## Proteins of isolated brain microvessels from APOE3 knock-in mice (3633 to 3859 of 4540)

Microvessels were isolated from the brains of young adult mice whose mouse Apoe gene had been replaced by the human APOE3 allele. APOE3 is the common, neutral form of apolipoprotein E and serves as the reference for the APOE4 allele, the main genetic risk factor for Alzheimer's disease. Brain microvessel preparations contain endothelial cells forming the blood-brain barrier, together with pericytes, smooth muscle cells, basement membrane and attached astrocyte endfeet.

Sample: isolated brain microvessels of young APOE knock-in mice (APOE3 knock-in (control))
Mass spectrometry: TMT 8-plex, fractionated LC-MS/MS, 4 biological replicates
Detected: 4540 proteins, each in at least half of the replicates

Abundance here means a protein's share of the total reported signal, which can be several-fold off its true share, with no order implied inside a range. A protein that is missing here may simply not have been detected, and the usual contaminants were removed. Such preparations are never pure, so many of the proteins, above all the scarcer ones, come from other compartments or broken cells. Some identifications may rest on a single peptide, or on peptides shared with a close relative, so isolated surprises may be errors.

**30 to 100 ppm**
symbol,known location
2310011J03Rik,
4931406P16Rik,
A4galt,Golgi
Abhd11,mitochondrion
Abi1,cytoplasm and nucleus
Acox1,peroxisome
Adam9,cell membrane
Adh1,cytoplasm
Agap1,cytoplasm
Akap2,
Akr1c14,
Alad,cytoplasm and cytosol
Ankfy1,cytoplasm and endosome membrane
Anp32b,nucleus
Ap1s1,Golgi and cytoplasmic vesicle membrane
Ap4m1,Golgi and early endosome
Apbb2,endoplasmic reticulum and Golgi
Apod,secreted
Arf5,Golgi and cytoplasm
Arfgap3,
Arhgap12,
Ate1,nucleus and cytoplasm
Atp1b2,cell membrane
Bacc1,nucleus
Bax,mitochondrion and cytoplasm
Bche,secreted
Bckdha,
Bckdhb,mitochondrion
Bend3,nucleus and nucleolus
Blmh,cytoplasm and cytoplasmic granule
Bola1,mitochondrion
Brms1l,nucleus
Btbd17,secreted
C2cd2,membrane
Cadps,synapse and cytoplasmic vesicle
Calcoco1,cytoplasm and nucleus
Capg,
Capn5,
Ccdc90b,mitochondrion
Ccny,cell membrane
Clic1,nucleus and cytoplasm
Cnot6l,cytoplasm and nucleus
Commd10,cytoplasm and nucleus
Comtd1,membrane
Crip1,
Crtap,secreted and extracellular space
Ctbp2,nucleus and synapse
Cul4b,cytoplasm and nucleus
Cxcl12,
Cybc1,endoplasmic reticulum
Cyp4f16,
Czib,
Daxx,cytoplasm and nucleus
Dcaf1,cytoplasm and nucleus
Dda1,
Ddx20,cytoplasm and nucleus
Def6,cytoplasm and cell membrane
Dhdh,
Drp2,
Enpp6,
Erbb2,cell membrane and cell projection
Ercc5,
Etf1,cytoplasm
Exog,mitochondrion
Fam120c,
Fam171a1,
Fam98c,
Fblim1,cell junction and focal adhesion
Fdxr,mitochondrion
Fgfr3,cell membrane and cytoplasmic vesicle
Filip1l,cytoplasm and membrane
Fn3krp,
Fxyd5,
Gabarapl2,cytoplasmic vesicle and autophagosome
Get1,endoplasmic reticulum
Gltp,cytoplasm
Gm10273,
Gmpr2,
Gorasp2,Golgi and endoplasmic reticulum
Gxylt1,membrane
H2-Q4,
Hdgf,nucleus and cytoplasm
Hdhd2,
Hnrnpll,
Hyal2,cell membrane
Icoslg,cell membrane
Igf2,secreted
Igkv1-122,
Il22ra2,secreted
IntS13,nucleus and cytoplasm
Irf2bp2,cytoplasm and nucleus
Itga10,
Iws1,nucleus
Jund,nucleus
Kalrn,cytoplasm and cytoskeleton
Kpna2,cytoplasm and nucleus
L1cam,
Lmf1,endoplasmic reticulum
Med24,nucleus
Med27,nucleus
Memo1,
Mgst3,mitochondrion
Mib1,cytoplasm and cytoskeleton
Micu2,mitochondrion
Mix23,
Mmab,mitochondrion
Morf4l2,nucleus
Mphosph6,nucleus and nucleolus
Mrpl10,mitochondrion
Mrpl13,mitochondrion
Mrpl28,mitochondrion
Mrpl33,mitochondrion
Mrpl55,mitochondrion
Msi2,cytoplasm
Myl12b,
Myo1g,cell membrane and cell projection
Naa16,
Nadk2,mitochondrion
Ndufs6,mitochondrion
Nfia,nucleus
Nkiras2,cytoplasm
Nol6,nucleus and nucleolus
Nrm,nucleus
Nrp1,mitochondrion and cell membrane
Nsrp1,nucleus
Nucb2,cytoplasm and perikaryon
Nudt16,nucleus and nucleolus
Nvl,nucleus and nucleolus
Ogdhl,
Ogfr,cytoplasm and nucleus
Pamr1,secreted
Papola,nucleus
Parl,mitochondrion and nucleus
Pcbp3,cytoplasm
Pcp4l1,
Pde5a,
Pdgfra,cell membrane and cell projection
Pdk4,mitochondrion
Pes1,nucleus and nucleolus
Pfkm,cytoplasm and cell projection
Phpt1,cytoplasm
Plekhg1,
Plpbp,
Pnpla8,endoplasmic reticulum and mitochondrion
Polr2h,nucleus and nucleolus
Polr2i,nucleus and nucleolus
Ppa1,cytoplasm
Ppic,cytoplasm
Ppm1h,nucleus and cytoplasm
Prex2,
Ptpn1,endoplasmic reticulum
Rae1,cytoplasm and nucleus
Rasa3,
Rasal1,
Rasal2,
Rbm12b1,
Reep1,membrane and mitochondrion
Reep6,endoplasmic reticulum and cytoplasmic vesicle
Reps1,membrane and clathrin-coated pit
Rhbdf1,endoplasmic reticulum and Golgi
Rida,cytoplasm and nucleus
Rnaseh2c,nucleus
Rnf126,cytoplasm and nucleus
Rrp1,nucleus and nucleolus
Rsrc1,nucleus and cytoplasm
Rufy1,early endosome membrane
Saraf,
Scarf1,membrane
Scrn3,
Selenoh,
Sema3g,secreted
Serping1,secreted
Sh2d3c,cytoplasm and cell membrane
Sh3kbp1,cytoplasm and cytoskeleton
Slc16a4,cell membrane
Slc25a40,mitochondrion
Slc38a3,cell membrane and basolateral cell membrane
Slc4a1ap,
Slc9a7,Golgi and recycling endosome membrane
Snrnp27,nucleus
Snrpd3,cytoplasm and cytosol
Sod3,secreted and extracellular space
Stard3nl,
Stk25,cytoplasm and Golgi
Stt3b,
Stx11,membrane and Golgi
Syde1,
Tapbpl,cell membrane and endoplasmic reticulum
Tars1,cytoplasm
Tbkbp1,
Tcf25,nucleus and cytoplasm
Thoc6,nucleus
Thop1,cytoplasm
Tia1,
Tiam1,
Tmed5,endoplasmic reticulum and Golgi
Tmem123,membrane
Tmem177,mitochondrion
Tmem179b,membrane
Tnc,secreted and extracellular space
Tnxb,
Tor1b,endoplasmic reticulum and nucleus
Tpt1,cytoplasm
Tra2a,
Trim34a,cytoplasm and mitochondrion
Tspan31,membrane
Ttll12,cytoplasm and midbody
Tuba4a,
Tuba8,cytoplasm and cytoskeleton
Tut7,cytoplasm
Txnrd2,
Ubac2,endoplasmic reticulum
Utp18,nucleus and nucleolus
Vars2,mitochondrion
Vegfa,
Vps25,cytoplasm and endosome membrane
Vps39,cytoplasm and lysosome
Vps41,endosome membrane and late endosome membrane
Vps45,Golgi and endosome membrane
Vps52,Golgi and endosome membrane
Wars2,mitochondrion
Ypel5,nucleus and cytoplasm
Ythdf1,cytoplasm and p-body
Ythdf2,cytoplasm and cytosol
Zbtb20,nucleus
Znf48,nucleus
Zwint,nucleus and chromosome